**Nap1l4 Nucleosome assembly protein 1-like 4 in Rattus norvegicus**

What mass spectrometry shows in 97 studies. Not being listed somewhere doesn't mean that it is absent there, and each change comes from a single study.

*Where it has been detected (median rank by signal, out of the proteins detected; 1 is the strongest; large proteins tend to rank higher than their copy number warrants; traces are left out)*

- cultured neuronal cells  no. 200 of 6300 (1 study)
- cortical neurons  no. 340 of 3300 (2 studies, 330 to 350)
- INS-1 832/13 cells  no. 360 of 3200 (1 study)
- INS-1 cells  no. 470 of 5000 (1 study)
- heart ventricle  no. 340 of 2100 (1 study)
- cardiomyocytes  no. 460 of 3500 (4 studies, 380 to 810)
- PC12 cells  no. 470 of 3600 (3 studies, 330 to 520)
- RCS cells  no. 460 of 3400 (1 study)
- visual cortex  no. 350 of 1900 (1 study)
- primitive heart tube  no. 720 of 7100 (1 study)
- trigeminal ganglion  no. 610 of 4800 (1 study)
- heart primordium  no. 760 of 7200 (1 study)
- NR8383 cells  no. 720 of 6000 (1 study)
- medial amygdala  no. 630 of 4500 (1 study)
- ovary  no. 460 of 2400 (1 study)
- INS-1E cells  no. 780 of 6300 (2 studies, 540 to 1000)
- right atrium  no. 740 of 5700 (1 study)
- left ventricle  no. 730 of 5400 (1 study)
- astrocytes  no. 630 of 3700 (1 study)
- left atrium  no. 800 of 5600 (1 study)
- spermatids  no. 710 of 4200 (1 study)
- thymus  no. 690 of 3800 (1 study)
- cerebellar white matter  no. 810 of 4900 (1 study)
- neurointermediate lobe of pituitary  no. 1000 of 7400 (2 studies, 960 to 1000)
- cerebellum molecular layer  no. 850 of 5100 (1 study)
- spermatocytes  no. 790 of 4300 (1 study)
- right ventricle  no. 680 of 3200 (2 studies, 670 to 690)
- testis  no. 670 of 3000 (4 studies, 560 to 710)
- oligodendrocyte precursor cells  no. 720 of 3400 (1 study)
- cardiac fibroblasts  no. 650 of 2800 (1 study)
- Sertoli cells  no. 840 of 4400 (1 study)
- bone marrow mesenchymal stromal cells  no. 1100 of 7300 (1 study)
- spinal cord  no. 940 of 5500 (4 studies, 570 to 1300)
- lung  no. 910 of 5100 (3 studies, 450 to 1100)
- hippocampus  no. 860 of 4400 (9 studies, middle half 840 to 1100)
- spleen  no. 690 of 2600 (1 study)
- skeletal muscle  no. 690 of 2600 (2 studies, 580 to 800)
- heart left ventricle  no. 810 of 3300 (4 studies, 670 to 850)
- brain  no. 830 of 3200 (9 studies, middle half 590 to 890)
- muscle  no. 620 of 1400 (1 study)
- plantaris muscle  no. 560 of 1100 (1 study)
- frontal cortex  no. 1300 of 5800 (2 studies, 670 to 2000)
- lateral septum  no. 1100 of 3800 (1 study)
- neocortex  no. 1000 of 3300 (1 study)
- heart  no. 980 of 3100 (12 studies, middle half 610 to 1200)
- spinal dorsal horn  no. 780 of 1700 (1 study)
- cerebral cortex  no. 1300 of 3900 (1 study)
- atrial cardiomyocytes  no. 1400 of 4400 (1 study)
- prostate  no. 1400 of 3900 (1 study)
- submandibular gland  no. 1500 of 4700 (1 study)
- medial prefrontal cortex  no. 1500 of 4500 (1 study)
- glomerulus  no. 1800 of 6200 (1 study)
- kidney  no. 1600 of 4000 (6 studies, 1300 to 1700)
- nucleus accumbens  no. 2000 of 5900 (2 studies, 1500 to 2400)
- kidney tubules  no. 2000 of 5900 (1 study)
- colon  no. 1100 of 1800 (1 study)
- liver  no. 1600 of 3400 (9 studies, middle half 1600 to 2000)
- R28 cells  no. 2300 of 4200 (1 study)

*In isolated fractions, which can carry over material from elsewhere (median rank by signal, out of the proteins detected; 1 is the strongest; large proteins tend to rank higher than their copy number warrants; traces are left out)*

- INS-1E cells, cytoplasm  no. 220 of 6800 (1 study)
- cultured neuronal cells, culture medium  no. 280 of 2900 (1 study)
- PC12 cells, culture medium  no. 310 of 1900 (1 study)
- prefrontal cortex, cytosol  no. 320 of 1200 (2 studies)
- cultured neurons, membranes  no. 450 of 2300 (1 study)
- hippocampus, synaptoneurosomes  no. 850 of 3800 (1 study)
- INS-1E cells, membranes  no. 2200 of 9300 (1 study)
- INS-1E cells, nucleus  no. 2400 of 9300 (1 study)

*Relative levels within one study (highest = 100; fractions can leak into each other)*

- testis 100, skeletal muscle 80, brain 59, spleen 57, down to liver 12
- testis 100, skeletal muscle 79, lung 51, kidney 37
- fractions of INS-1E cells: cytoplasm 100, whole 33, membranes 6, nucleus 5

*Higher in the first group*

- 7-day myotubes vs undifferentiated myoblasts [membrane-enriched fraction of rat L6 myoblast cell line differentiated into myotubes]: 2-fold (n=3)

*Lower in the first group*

- Tbx18 transduction vs GFP transduction [neonatal rat ventricular myocytes in culture]: 1.3-fold (n=5)

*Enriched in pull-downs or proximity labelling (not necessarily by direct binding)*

- TTBK2 pull-down vs GFP control [streptavidin pull-downs of biotinylated proteins from cultured rat cortical neurons expressing BioID2 fusions]: 4.7-fold (n=3)

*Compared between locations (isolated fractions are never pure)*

- brain vs liver [Rattus norvegicus]: 4.6-fold higher (n=3)
- cardiac fibroblasts vs cardiomyocytes [Rattus norvegicus]: 1.5-fold lower (n=3)
- cytoplasm vs total lysate [Rattus norvegicus INS-1E cells]: 2.3-fold higher (n=3)
- membrane fraction vs total lysate [Rattus norvegicus INS-1E cells]: 6.6-fold lower (n=3)
- nucleus vs total lysate [Rattus norvegicus INS-1E cells]: 5.9-fold lower (n=3)
- liver vs brain [Rattus norvegicus]: 5.1-fold lower (n=8, technical repeats)
- skeletal muscle vs liver, both fresh frozen [Rattus norvegicus]: 4.8-fold higher (n=4)
- leg muscle vs kidney [Rattus norvegicus]: 2.3-fold higher (n=4)
- testis vs liver, both fresh frozen [Rattus norvegicus]: 5.3-fold higher (n=4)
- testis vs kidney [Rattus norvegicus]: 2.7-fold higher (n=4)
- testis vs liver [Rattus norvegicus]: 4.6-fold higher (n=3)

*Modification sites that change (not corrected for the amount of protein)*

- S5 phosphorylation (Q5U2Z3): aripiprazole vs untreated [differentiated rat L6 myotubes]: 2-fold higher (n=4)
- S5 phosphorylation (Q5U2Z3): hyperosmotic stress vs untreated [differentiated rat L6 myotubes]: 2.6-fold higher (n=3)
- S54 phosphorylation (Q5U2Z3): hyperosmotic stress vs untreated [differentiated rat L6 myotubes]: 1.9-fold lower (n=3)
- S7 phosphorylation (Q5U2Z3): aripiprazole vs untreated [differentiated rat L6 myotubes]: 2.1-fold higher (n=4)
- T51 phosphorylation (Q5U2Z3): hyperosmotic stress vs untreated [differentiated rat L6 myotubes]: 1.8-fold lower (n=3)
- T58 phosphorylation (Q5U2Z3): aripiprazole vs untreated [differentiated rat L6 myotubes]: 2.1-fold lower (n=4)